Schizosaccharomyces pombe SPAC3G9.11c (Putative pyruvate decarboxylase C3G9.11c) [O42873]

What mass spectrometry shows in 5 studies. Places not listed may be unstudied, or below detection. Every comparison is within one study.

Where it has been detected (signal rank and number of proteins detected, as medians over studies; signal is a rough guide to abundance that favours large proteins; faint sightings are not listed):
cultured cells: #1100 of 3000 (2 studies, 810 to 1300)

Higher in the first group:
phosphate-free medium for 8 h vs before starvation, in Schizosaccharomyces pombe whole-cell lysates: 3.4-fold
phosphate-free medium for 12 h vs before starvation, in Schizosaccharomyces pombe whole-cell lysates: 7.2-fold
phosphate-free medium for 24 h vs before starvation, in Schizosaccharomyces pombe whole-cell lysates: 22-fold
phosphate starvation for 12 h vs phosphate-replete medium, in culture medium of Schizosaccharomyces pombe cells grown in defined synthetic medium for 12 h: 9.2-fold (n=3)

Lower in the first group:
thiamine (5 h, slp1 repression) vs 0 h, in fission yeast p41-nmt1:slp1 cells grown in EMM: 1.6-fold (n=4)